## Mus musculus Lysophospholipase-like protein 1 (Lyplal1)

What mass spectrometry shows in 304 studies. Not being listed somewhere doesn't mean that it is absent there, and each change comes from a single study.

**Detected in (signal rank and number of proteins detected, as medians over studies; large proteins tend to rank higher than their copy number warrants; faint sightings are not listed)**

- late 2-cell embryo [#450 of 5200 (2 studies, 340 to 560)]
- MII oocytes [#500 of 5200 (3 studies, 400 to 620)]
- late 1-cell embryo [#540 of 5200 (2 studies, 390 to 690)]
- MIN6 cells [#660 of 5600 (2 studies, 520 to 800)]
- germinal vesicle oocytes [#560 of 3800 (2 studies, 330 to 790)]
- kidney tubules [#740 of 6100 (2 studies, 640 to 830)]
- 8-cell embryo [#570 of 2400 (3 studies, 500 to 670)]
- kidney [#810 of 4600 (27 studies, middle half 590 to 1200)]
- mini-oocytes [#950 of 6000 (1 study)]
- oocytes [#660 of 2800 (4 studies, 190 to 2000)]
- pancreatic islets [#1000 of 5900 (5 studies, 390 to 1500)]
- adipose tissue [#1100 of 6500 (1 study)]
- 4-cell embryo [#660 of 2000 (3 studies, 500 to 720)]
- morula [#900 of 3300 (3 studies, 680 to 1100)]
- 2-cell embryo [#700 of 1800 (2 studies, 680 to 730)]
- gonadal adipose tissue [#1300 of 6400 (1 study)]
- full-grown oocytes [#1000 of 3200 (2 studies, 680 to 1300)]
- oocytes and preimplantation embryos [#960 of 2600 (1 study)]
- BV-2 cells [#1400 of 5300 (2 studies, 1300 to 1500)]
- blastocyst [#1300 of 5100 (2 studies, 1100 to 1600)]
- metaphase II oocytes [#760 of 1600 (1 study)]
- cardiomyocytes [#1400 of 5500 (1 study)]
- 1-cell embryo [#870 of 2000 (2 studies, 800 to 940)]
- cancer-associated fibroblasts [#1600 of 5500 (1 study)]
- aorta [#1500 of 4600 (2 studies, 540 to 2400)]
- visceral adipose tissue [#1700 of 6300 (2 studies, 990 to 2500)]
- subcutaneous white adipose tissue [#1700 of 6100 (3 studies, 1700 to 3200)]
- pluripotent stem cells [#1900 of 7000 (1 study)]
- kidney cortex [#960 of 1700 (1 study)]
- kidney (Mus musculus with Mouse kidney parvovirus) [#1100 of 2100 (1 study)]
- AML12 cells [#1900 of 5800 (2 studies, 1700 to 2000)]
- reprogrammed hepatocytes [#1500 of 3800 (1 study)]
- cortex [#2000 of 6700 (1 study)]
- liver [#1800 of 5100 (74 studies, middle half 1400 to 2100)]
- subcutaneous adipose tissue [#2000 of 6200 (2 studies, 1500 to 2500)]
- 3T3-L1 adipocytes [#1400 of 3000 (1 study)]
- Paneth cells (Mus musculus with Salmonella enterica) [#1800 of 4600 (1 study)]
- nucleus accumbens [#2000 of 5400 (1 study)]
- pancreas [#2300 of 7400 (2 studies, 2100 to 2600)]
- peritoneal macrophages [#2300 of 6800 (1 study)]
- glomerulus [#1800 of 4200 (3 studies, 1200 to 1900)]
- primary hepatocytes [#1900 of 4900 (2 studies, 1200 to 2600)]
- epididymal white adipose tissue [#2100 of 5500 (4 studies, 1000 to 2700)]
- hypothalamus [#2200 of 6300 (5 studies, 1700 to 3600)]
- hepatocytes [#1800 of 3900 (5 studies, 790 to 2800)]
- splenic red pulp macrophages [#2300 of 6400 (1 study)]
- urine [#1300 of 2000 (1 study)]
- ovary [#2400 of 6900 (2 studies, 2100 to 2600)]
- pancreatic epithelial cells [#2100 of 5400 (1 study)]
- sperm [#1900 of 4200 (3 studies, 1700 to 1900)]
- brain endothelial cells [#2400 of 7200 (1 study)]
- brown adipose tissue [#2100 of 5000 (8 studies, middle half 1800 to 2300)]
- nucleus pulposus [#1900 of 4300 (1 study)]
- Paneth cells [#2000 of 4600 (1 study)]
- C2C12 cells [#2600 of 7200 (1 study)]
- lens fiber cells [#1500 of 2300 (1 study)]
- primary neurons [#3200 of 9200 (1 study)]
- Neuro-2a cells [#2800 of 6900 (3 studies, 990 to 3200)]
- alveolar type 2 cells [#2100 of 3700 (1 study)]
- quadriceps muscle [#2200 of 4000 (1 study)]
- immortalized macrophages [#2400 of 4900 (1 study)]
- N9 microglia [#2800 of 6300 (1 study)]
- hippocampal neurons [#3000 of 7300 (2 studies, 2400 to 3600)]
- iKras PDAC cells [#2600 of 5100 (1 study)]
- NCU10K cells [#2100 of 3600 (1 study)]
- Y1 cells [#2100 of 3400 (1 study)]
- dentate gyrus [#2600 of 4700 (1 study)]
- small cell lung cancer cells [#2800 of 5700 (1 study)]
- hippocampus [#2700 of 5400 (20 studies, middle half 2100 to 3200)]
- large intestine [#3200 of 7300 (1 study)]
- C2C12 myotubes [#2300 of 3600 (1 study)]
- midbrain [#2700 of 5100 (1 study)]
- neuroblastoma tumor [#3500 of 8200 (2 studies, 2500 to 4400)]
- kidney medullary cells [#2500 of 4200 (1 study)]
- astrocytes [#3300 of 6800 (2 studies, 3100 to 3400)]
- cultured microglia [#3300 of 7000 (1 study)]
- retinal progenitor cells [#2800 of 4700 (1 study)]
- cerebellum [#3300 of 6900 (3 studies, 2900 to 3800)]
- submandibular gland [#2500 of 3900 (1 study)]
- gonadal white adipocytes [#3500 of 7600 (1 study)]
- small intestine [#3400 of 6900 (1 study)]
- lung fibroblasts [#3500 of 7100 (1 study)]
- cerebral cortex [#3400 of 6900 (6 studies, 2800 to 5500)]
- prefrontal cortex [#3200 of 6200 (1 study)]
- lung [#3800 of 8400 (5 studies, 2500 to 5400)]
- Ba/F3 cells [#3000 of 4900 (1 study)]
- sciatic nerve [#3600 of 7000 (3 studies, 3500 to 4300)]
- testis [#3900 of 8400 (3 studies, 1600 to 5100)]
- sublingual gland [#2600 of 3900 (1 study)]
- cardiac outflow tract [#3400 of 6200 (1 study)]
- embryonic stem cells [#3100 of 5000 (9 studies, middle half 3000 to 3600)]
- CGR8 cells [#3400 of 6000 (1 study)]
- brain [#3600 of 6700 (18 studies, middle half 2700 to 4300)]
- B16-F10 cells [#3800 of 7400 (1 study)]
- immortalized bone marrow-derived macrophages [#3600 of 6300 (1 study)]
- proximal colon [#3500 of 5900 (1 study)]
- striatum [#3200 of 5100 (3 studies, 3000 to 3800)]
- kidney glomerulus [#4300 of 8800 (1 study)]
- CD8+ T cells [#4000 of 7700 (1 study)]
- distal colon [#3500 of 6000 (1 study)]
- forearm bone [#3700 of 6400 (1 study)]
- retina [#3700 of 6100 (5 studies, 2900 to 5000)]
- soleus muscle [#3200 of 4800 (1 study)]
- dorsal root ganglion [#4400 of 8800 (2 studies, 3700 to 5100)]
- microglia [#3900 of 6800 (4 studies, 3100 to 4300)]
- fibroblasts [#4200 of 7900 (1 study)]
- podocytes [#4100 of 7400 (1 study)]
- pericytes [#3300 of 5000 (1 study)]
- bEnd.3 cells [#3500 of 5600 (1 study)]
- calvarial osteoblasts [#3400 of 4800 (1 study)]
- bone marrow [#3800 of 6200 (1 study)]
- B16 cells [#3600 of 5600 (1 study)]
- intestine [#4400 of 8000 (1 study)]
- stomach [#4300 of 7700 (3 studies, 3900 to 4700)]
- glomeruli [#4900 of 9700 (1 study)]
- embryonic fibroblasts [#4100 of 6800 (7 studies, 2600 to 5600)]
- LM3 cells [#3800 of 5800 (1 study)]
- lung tumor [#3900 of 5500 (1 study)]
- spinal cord stem cell cultures [#4600 of 7700 (1 study)]
- thalamus [#4900 of 8800 (1 study)]
- blood progenitor cells [#4800 of 8300 (1 study)]
- forebrain [#4600 of 7600 (1 study)]
- intestinal epithelial cells [#4600 of 7300 (1 study)]
- thoracic aorta [#4800 of 7900 (1 study)]
- cortical neurons [#5200 of 8600 (1 study)]
- pancreatic cancer cells [#4700 of 7100 (1 study)]
- colon [#5400 of 9400 (2 studies, 4500 to 6400)]
- spleen [#5300 of 8200 (4 studies, 3800 to 5600)]
- somites [#5100 of 7500 (1 study)]
- posterior presomitic mesoderm [#5100 of 7400 (1 study)]
- anterior presomitic mesoderm [#5200 of 7500 (1 study)]
- spinal cord macrophages [#5700 of 8400 (1 study)]

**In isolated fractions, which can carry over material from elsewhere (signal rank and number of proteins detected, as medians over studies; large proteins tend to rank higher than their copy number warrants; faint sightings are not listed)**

- kidney, nuclear extract [#410 of 7200 (1 study)]
- kidney, mitochondria [#280 of 1600 (1 study)]
- MIN6 cells, culture medium [#250 of 1100 (1 study)]
- kidney tubular epithelial cells, mitochondria [#390 of 1400 (1 study)]
- kidney, extracted fraction [#670 of 2300 (1 study)]
- liver, nuclear extract [#1300 of 6500 (1 study)]
- brown adipocytes, mitochondria [#960 of 3200 (1 study)]
- liver, cytoplasm [#1400 of 6600 (1 study)]

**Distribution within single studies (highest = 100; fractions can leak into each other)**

- kidney 100, lung 1
- 8-cell embryo 100, 4-cell embryo 96, MII oocytes 95, late 2-cell embryo 83, down to blastocyst 47
- BV-2 cells 100, cultured microglia 17, microglia 12
- kidney 100, liver 72, brain 37
- kidney 100, gonadal adipose tissue 81, liver 62, subcutaneous white adipose tissue 58, down to heart 14
- dorsal spinal cord 100, sciatic nerve 93, dorsal root ganglion 49, paw skin 21
- fractions of neural stem cells: cytosol 100, whole 57, nucleus 24

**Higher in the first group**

- germline Ucp1 knockout vs wild type [brown adipose tissue of adult mice]: 1.4-fold (n=8)
- day 3 vs day 0 of reprogramming, wild-type [mouse embryonic fibroblasts and early iPSC colonies during reprogramming with Yamanaka factors]: 2.1-fold (n=3)
- day 3 vs day 0 of reprogramming, CYLD-deficient [mouse embryonic fibroblasts and early iPSC colonies during reprogramming with Yamanaka factors]: 1.9-fold (n=3)
- 72 h of epiblast-like cell induction vs untreated [mouse embryonic stem cells (E14TG2a) differentiated towards epiblast-like cells]: 1.6-fold (n=4)
- CMTR1 conditional knockout (Emx1-Cre) vs wild type [hippocampus of 10-week-old male mice]: 1.3-fold (n=4)
- 4 weeks vs 1 week of age [kidney of C57BL/6J mice]: 2.6-fold (n=10)
- NPLC0393 vs no NPLC0393, both with CCl4 [liver of male C57BL/6 mice]: 1.8-fold (n=3)
- APP NL-G-F knock-in vs wild type, 12 months old [CD11b-positive microglia isolated from cerebrum of mice]: 1.9-fold (n=3)
- 24 h 2D culture of primary hepatocytes vs whole liver [primary hepatocytes isolated from liver of adult male C57BL/6NTac mice and 2D-cultured vs liver of adult male C57BL/6NTac mice]: 3.4-fold (n=8)
- cold (5 °C) vs thermoneutral (30 °C), 3 weeks [subcutaneous white adipose tissue of male C57BL/6J mice]: 1.7-fold (n=5)
- old (20 months) vs young (3 months) [ventricular septum of male C57BL/6J mice]: 1.7-fold (n=5)

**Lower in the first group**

- blastocyst vs full-grown oocyte [blastocysts from C57BL/6J female x PWK/PhJ male mice, cultured in vitro from 8-cell embryos vs full-grown oocytes of C57BL/6J female mice]: 4.1-fold (n=2)
- Zbed6 knockout vs wild type [C2C12 mouse myoblast cells]: 1.6-fold
- wild-type C. rodentium-attached cells (6 dpi) vs uninfected [EpCAM+ colonic epithelial cells sorted from distal colon of C57BL/6 mice]: 2.5-fold (n=3)
- CRM12 C. rodentium-attached cells (6 dpi) vs uninfected [EpCAM+ colonic epithelial cells sorted from distal colon of C57BL/6 mice]: 1.9-fold (n=3)
- 2iL to serum/LIF for 1 day vs 2iL [mouse E14Tg2a embryonic stem cells]: 2-fold (n=3)
- 8 weeks high-fat diet vs 8 weeks regular chow [epididymal visceral white adipose tissue of mice]: 2.1-fold (n=5)
- 4 weeks high-fat diet then 4 weeks chow vs 8 weeks regular chow [epididymal visceral white adipose tissue of mice]: 3.7-fold (n=5)
- medium from Atg7 knockout adipocytes vs medium from wild type adipocytes, both on high-fat diet [medium conditioned for 24 h by gonadal white adipose tissue adipocytes from high-fat-diet-fed mice]: 1.5-fold (n=4)
- LPS (24 h) vs untreated [immortalized mouse macrophages (wild type)]: 1.7-fold (n=3)
- LPS (6 h) vs untreated, in MARCKS knockout cells [immortalized mouse macrophages with CRISPR MARCKS knockout]: 2.2-fold (n=3)
- LPS (24 h) vs untreated, in MARCKS knockout cells [immortalized mouse macrophages with CRISPR MARCKS knockout]: 2.1-fold (n=3)
- liver-specific Uox knockout vs control [kidney of mice with hepatocyte-specific Uox deletion and control mice]: 2.2-fold (n=6)
- DEN-induced tumor vs nontumor tissue of DEN-treated mice [mitochondria isolated from liver of adult C3H/HeJ mice]: 1.6-fold (n=9)
- CCl4 vs olive oil control [liver of male C57BL/6 mice]: 1.3-fold (n=3)
- 4F mini-oocytes (day 21) vs in vivo fully grown oocytes [oocyte-like cells (mini-oocytes) induced in culture from mouse embryonic stem cells vs fully grown oocytes collected from ovaries of mice]: 1.6-fold (n=3)
- 8F mini-oocytes (day 21) vs in vivo fully grown oocytes [oocyte-like cells (mini-oocytes) induced in culture from mouse embryonic stem cells vs fully grown oocytes collected from ovaries of mice]: 2-fold (n=3)
- postnatal day 5 vs day 2 [oocytes isolated from mouse ovaries]: 2.9-fold (n=6)
- postnatal day 15 vs day 10 [oocytes isolated from mouse ovaries]: 2.6-fold (n=6)
- Pkp2 conditional knockout vs control [right ventricle of mice]: 1.4-fold (n=5)
- zygotene vs leptotene spermatocytes [sorted male germ cells from mouse testis]: 1.6-fold (n=3)

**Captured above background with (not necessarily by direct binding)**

- GFP-N-WASP pull-down vs GFP alone, both stimulated with LPA for 15 min [GFP-Trap pull-downs from N-WASP CRISPR knockout mouse KPC pancreatic cancer cells stably expressing GFP or GFP-N-WASP]: 2.2-fold (n=3)
- PROX1 pull-down vs control IgG [anti-PROX1 and control IgG chromatin pull-downs from crosslinked nuclear extracts of liver of adult C57BL/6N mice]: quantified only in PROX1 (n=4)
- APEX2-CCNF biotinylation with biotin-phenol vs without biotin-phenol [streptavidin pull-downs from mouse N2a cells stably expressing myc-APEX2-CCNF]: 2-fold (n=3)

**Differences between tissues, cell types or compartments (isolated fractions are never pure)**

- dorsal spinal cord vs dorsal root ganglia [Mus musculus]: 2-fold higher (n=6)
- kidney vs brain [Mus musculus]: 2.7-fold higher (n=2)
- kidney vs liver, ZT4 [Mus musculus nuclear extract]: 4.2-fold higher (n=3)
- kidney vs liver, ZT7 [Mus musculus nuclear extract]: 2.1-fold higher (n=3)
- kidney vs liver, ZT10 [Mus musculus nuclear extract]: 8.7-fold higher (n=3)
- liver vs brain [Mus musculus]: 1.9-fold higher (n=2)
- lung vs kidney [Mus musculus]: 96-fold lower (n=3)
- lung vs liver, ZT7 [Mus musculus nuclear extract]: 5.8-fold lower (n=3)
- lung vs liver, ZT10 [Mus musculus nuclear extract]: 9-fold lower (n=3)
- nucleus vs whole cell input [mouse neural stem cells]: 2.3-fold lower (n=4)
- nucleus vs cytosol [mouse neural stem cells]: 4.2-fold lower (n=4)

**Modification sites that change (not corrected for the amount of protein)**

- S238 phosphorylation (Q3UFF7): JAK2 V617F vs wild-type JAK2, both untreated [mouse Ba/F3 pro-B cells expressing JAK2]: quantified only in WT untreated (n=4)
- S238 phosphorylation (Q3UFF7): MEK inhibitor vs DMSO [mouse Ba/F3 pro-B cells expressing JAK2 V617F]: quantified only in DMSO (n=4)